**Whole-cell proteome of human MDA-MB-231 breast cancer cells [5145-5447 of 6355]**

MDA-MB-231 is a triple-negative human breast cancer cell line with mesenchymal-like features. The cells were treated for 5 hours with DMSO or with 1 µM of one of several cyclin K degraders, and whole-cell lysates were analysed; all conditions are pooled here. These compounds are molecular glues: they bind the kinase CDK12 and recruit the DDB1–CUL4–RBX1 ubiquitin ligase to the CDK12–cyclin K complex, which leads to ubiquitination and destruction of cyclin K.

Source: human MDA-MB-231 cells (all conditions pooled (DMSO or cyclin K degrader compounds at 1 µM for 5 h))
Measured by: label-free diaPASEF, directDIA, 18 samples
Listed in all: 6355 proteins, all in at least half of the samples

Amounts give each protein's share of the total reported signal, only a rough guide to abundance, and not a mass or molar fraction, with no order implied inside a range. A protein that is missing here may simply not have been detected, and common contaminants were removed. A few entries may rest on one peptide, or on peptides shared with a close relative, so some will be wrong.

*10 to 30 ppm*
AARS2
ABHD11
ABHD5
ABL2
ACTL6B
ACTR8
AHCTF1
ALDH3B1
ALDH4A1
ANKRD50
ANKRD54
ANKZF1
ANTXR1
APOO
APTX
ARB2A
ARHGAP45
ARMH3
ASPM
ATF7
ATG2A
ATL1
AZI2
BCR
BLTP3B
BORCS6
BPHL
BRPF3
BTBD1
BTN2A1
C3orf38
CARD19
CARS2
CCDC137
CCDC54
CCNB2
CCNK
CCNL1
CD40
CD99L2
CENPC
CENPQ
CEP131
CEP135
CEP78
CHUK
CHURC1
CLCN3
CLCN7
CLK3
CLP1
COL4A2
COL5A1
COL6A1
COLGALT2
COMMD2
COQ5
COX19
COX20
CPT2
CRELD1
CSGALNACT2
CTPS2
CUTC
CYB561D2
DDX49
DDX60L
DESI2
DHRS1
DHX32
DLG5
DMAC1
DMAC2L
DNAJB14
DNAJC19
DOCK4
DPH1
DPH3
DPP7
DYNC2H1
ECM1
EIF5A2
ENTR1
EOGT
ETV6
EZH1
F2R
FAM118B
FAM20B
FARP1
FBXL17
FDXR
FERMT1
FIGNL1
FKBP7
FLAD1
FN1
FOXJ3
FZD6
GALK2
GALNT6
GAN
GANC
GCFC2
GHDC
GPN2
GSTCD
GTF2A2
GTF2E1
GTF3C3
H2AC4/H2AC25/H2AC6
H3C1
HCFC2
HDAC3
HELZ2
HEMK2
HIRA
HLCS
HMG20B
HSP90AA4P
HYCC1
IFRD2
IFT20
INTS10
INTS15
ISCA1
JADE1
JAK1
KATNB1
KCTD3
KDM4B
KIDINS220
KIF18A
KIFC3
LPCAT4
LRP12
LRRC57
LRRC8C
LTBR
LTO1
LYN
MACROD1
MAD2L1BP
MALSU1
MAML2
MAN1A2
MAPRE3
MARCHF5
MBP
MED11
MED12
MED18
MED31
MFSD10
MGLL
MICU1
MIDEAS
MISP
MOB3A
MORC3
MOSPD2
MPC2
MPDZ
MRC2
MRPL30
MTMR9
MYCBP2
MYL6B
MYO1E
NAB2
NBAS
NEPRO
NOPCHAP1
NPAT
NR2F2
NSMCE1
NT5C3B
NUDT16L1
NUMBL
NXT2
OTUB2
OXSM
PANK3
PBXIP1
PDCD2
PDLIM3
PDPK1
PGPEP1
PHKB
PHKG2
PHRF1
PI4K2B
PI4KB
PIAS2
PIK3CA
PIK3R2
PLAAT3
PLEKHA6
PMAIP1
PMS2
POLR2M
PPL
PPP2R2D
PPP2R3A
PPT2
PROSER2
PRPF18
PRUNE1
PSTPIP2
PTPN9
PTX3
RBM15B
RBM47
RBM4B
RBSN
RDH13
RELCH
RMDN2
RNF10
RNF25
RP9
RPL22L1
RPP25L
RRAD
RRP36
SAV1
SELENOH
SETD1A
SGF29
SH3BP1
SH3PXD2A
SIN3B
SIRT2
SIRT6
SKP2
SLC12A4
SLC30A6
SLX9
SMAD2
SMAP2
SMARCD1
SNCG
SPEN
SPRY2
STK25
SUMF1
SUN1
SUPT7L
TANK
TCEA3
TCF12
TCF25
TCP11L1
TERF2
TFAP4
THAP12
TIA1
TIFA
TIMM29
TLK2
TMCO4
TMEM131
TMEM209
TMEM256
TMPPE
TNFAIP8
TPRG1L
TRAF6
TRAFD1
TRAPPC2
TRAPPC5
TRIM16
TRIM27
TRIM38
TRMT11
TUT7
TXNDC15
UIMC1
UNC93B1
USP1
VEZT
VHL
WDFY3
WDR83
WIPI1
XPO6
YAF2
YOD1
ZBTB7A
ZCCHC10
ZDHHC5
ZFC3H1
ZFYVE19
ZFYVE21
ZFYVE28
ZMYM2
ZNF148
ZNF280C
ZNF511
ZNF592
ZNF687
ZNF787
ZSCAN18